## Mus musculus MOB kinase activator 1B (Mob1b)

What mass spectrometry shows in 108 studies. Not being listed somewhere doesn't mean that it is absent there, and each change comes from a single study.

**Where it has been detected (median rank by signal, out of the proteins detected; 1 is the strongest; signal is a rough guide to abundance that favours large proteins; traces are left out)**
- pancreatic cancer organoids: rank 670 of 5100 (1 study)
- bone marrow-derived macrophages: rank 950 of 6200 (5 studies, 810 to 2900)
- T cells: rank 1200 of 7400 (1 study)
- monocytic MDSCs: rank 710 of 1900 (1 study)
- blood basophils: rank 1000 of 3700 (1 study)
- anterior presomitic mesoderm: rank 1500 of 7500 (1 study)
- Hepa 1-6 cells: rank 1600 of 7800 (1 study)
- glomeruli: rank 1800 of 9700 (1 study)
- lung: rank 1400 of 5700 (6 studies, 690 to 2300)
- somites: rank 1600 of 7500 (1 study)
- granulosa cells: rank 1100 of 3200 (1 study)
- embryonic fibroblasts: rank 1500 of 5900 (8 studies, middle half 1300 to 1700)
- posterior presomitic mesoderm: rank 1700 of 7400 (1 study)
- pancreas: rank 1700 of 7900 (1 study)
- RAW264.7 cells: rank 1400 of 4900 (1 study)
- NIH-3T3 cells: rank 1600 of 6200 (2 studies, 770 to 2400)
- gastric epithelial cells: rank 1400 of 4400 (1 study)
- distal colon: rank 1600 of 6000 (1 study)
- T-cell blasts: rank 1300 of 4100 (1 study)
- colon: rank 1600 of 6000 (4 studies, 1200 to 2600)
- ileum: rank 1600 of 6100 (1 study)
- lens fiber cells: rank 1000 of 2400 (1 study)
- pancreatic epithelial cells: rank 1600 of 5400 (1 study)
- podocytes: rank 1900 of 7400 (1 study)
- proximal colon: rank 1700 of 5900 (1 study)
- AML12 cells: rank 1500 of 4100 (1 study)
- lens: rank 1400 of 3100 (2 studies, 1200 to 1600)
- stomach: rank 2200 of 7700 (1 study)
- B cells: rank 2100 of 7000 (2 studies, 1100 to 3100)
- morula: rank 1500 of 3300 (1 study)
- cortical GFP-negative cells: rank 1500 of 3200 (1 study)
- hippocampal neurons: rank 2400 of 8000 (1 study)
- GT1-7 cells: rank 1700 of 3700 (1 study)
- fetal liver HSPCs: rank 1800 of 3800 (1 study)
- B16-F10 cells: rank 2500 of 7400 (1 study)
- kidney: rank 2600 of 6800 (4 studies, 1800 to 3500)
- colon epithelial cells: rank 2600 of 6800 (3 studies, 2100 to 2800)
- cerebellum: rank 2300 of 5200 (2 studies, 1900 to 2700)
- hippocampal graft (Homo sapiens with Mus musculus): rank 2900 of 7600 (1 study)
- muscle: rank 2000 of 3500 (2 studies, 1700 to 2300)
- Th17 cells: rank 1900 of 3100 (1 study)
- ML-1 cells: rank 2900 of 7000 (1 study)
- Hoxb8-FL cells: rank 1800 of 2600 (1 study)
- liver: rank 2700 of 5300 (24 studies, middle half 2300 to 3500)
- sublingual gland: rank 2300 of 3900 (1 study)
- ovary: rank 2900 of 5900 (1 study)
- retina: rank 2900 of 5900 (2 studies, 2400 to 3400)
- prefrontal cortex: rank 3000 of 6200 (1 study)
- quadriceps muscle: rank 2100 of 3100 (1 study)
- submandibular gland: rank 2400 of 3900 (1 study)
- fibroblasts: rank 3500 of 7900 (1 study)
- MH22a cells: rank 3200 of 6300 (1 study)
- gastruloids: rank 3000 of 5000 (1 study)
- embryo head: rank 3600 of 7400 (1 study)
- corpus callosum: rank 2900 of 4500 (1 study)
- colon epithelium (Mus musculus with Citrobacter rodentium): rank 3600 of 6300 (1 study)
- brain: rank 3700 of 6500 (6 studies, 2400 to 4800)
- hepatocytes: rank 4100 of 7700 (2 studies, 3200 to 4900)
- hippocampus: rank 3600 of 5800 (3 studies, 3400 to 4100)
- thalamus: rank 5100 of 8800 (1 study)
- hypothalamus: rank 4300 of 6300 (1 study)

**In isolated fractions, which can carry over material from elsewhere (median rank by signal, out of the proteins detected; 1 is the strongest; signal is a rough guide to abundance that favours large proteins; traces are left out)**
- T-cell blasts, T-cell immunological synaptosomes: rank 370 of 3300 (1 study)
- T-cell blasts, exosomes: rank 710 of 3500 (1 study)
- bone marrow, membranes: rank 1400 of 8500 (1 study)
- dermal microvascular endothelial cells, extracellular vesicles: rank 870 of 3300 (1 study)
- kidney, nuclear extract: rank 2100 of 7200 (1 study)

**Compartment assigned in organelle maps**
- cytoplasm: liver

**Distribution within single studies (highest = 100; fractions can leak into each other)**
- liver 100, kidney 75, brain 51
- liver 100, kidney 94, brain 55
- fractions of 4T1 cells: small extracellular vesicles 100, blebbisomes 59, motile vesicles 58, large extracellular vesicles 34, down to 2800 g pellet 23

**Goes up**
- lysolecithin lesion at 7 dpi vs no injection, in corpus callosum of mice: 1.6x (n=4)
- lysolecithin lesion at 14 dpi vs no injection, in corpus callosum of mice: 1.8x (n=5)
- 120 h vs 0 h, in mouse embryonic stem cell-derived gastruloids: 1.6x (n=3)
- Foxn1 overexpression vs GFP control, both in normoxia, in cultured mouse keratinocytes co-cultured with dermal fibroblasts: 1.5x
- hepatocyte-specific Atg7 knockout vs control, in cytoplasmic fraction of livers from 3-month-old C57BL/6 mice: 1.5x
- Neisseria OMVs (50 µg/mL, 24 h) vs PBS, in mouse macrophages in culture: 1.5x (n=3)
- postnatal day 5 vs day 2, in oocytes isolated from mouse ovaries: 2.9x (n=6)
- postnatal day 10 vs day 5, in oocytes isolated from mouse ovaries: 2.6x (n=6)

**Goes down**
- anti-CD40 + IL-4 (40 h) vs naive, in B cells purified from lymph nodes of adult C57BL/6 mice: 2.3x (n=3)
- anti-IgM (40 h) vs naive, in B cells purified from lymph nodes of adult C57BL/6 mice: 1.6x (n=3)
- anti-IgM + anti-CD40 (40 h) vs naive, in B cells purified from lymph nodes of adult C57BL/6 mice: 1.6x (n=3)
- anti-IgM + anti-CD40 + IL-4 (40 h) vs naive, in B cells purified from lymph nodes of adult C57BL/6 mice: 2x (n=3)
- anti-IgM + IL-4 (40 h) vs naive, in B cells purified from lymph nodes of adult C57BL/6 mice: 2.3x (n=3)
- wild-type C. rodentium-attached cells (6 dpi) vs uninfected, in EpCAM+ colonic epithelial cells sorted from distal colon of C57BL/6 mice: 1.4x (n=3)
- CRM12 C. rodentium-attached cells (6 dpi) vs uninfected, in EpCAM+ colonic epithelial cells sorted from distal colon of C57BL/6 mice: 1.5x (n=3)
- day 21 vs day 7 of osteogenic differentiation, in matrix vesicles isolated from extracellular matrix of MC3T3-E1 mouse osteoblast cultures: 2.6x (n=3)
- postnatal day 21 vs day 15, in oocytes isolated from mouse ovaries: 1.6x (n=6)

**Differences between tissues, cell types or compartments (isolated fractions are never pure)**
- kidney vs brain, in Mus musculus: 1.7x higher (n=2)
- kidney vs liver, ZT4, in Mus musculus nuclear extract: 1.8x higher (n=3)
- liver vs brain, in Mus musculus: 1.9x higher (n=2)
- liver vs brain, in Mus musculus: 1.8x higher (n=2)
- TIS vs parental cell lysate, in Mus musculus T-cell blasts: 9.2x higher (n=3)
- exosomes vs parental cell lysate, in Mus musculus T-cell blasts: 2.6x higher (n=3)
- TIS vs parental cell lysate, in Mus musculus T-cell blasts: 3.5x higher (n=3)
- exosomes vs parental cell lysate, in Mus musculus T-cell blasts: 3.1x higher (n=3)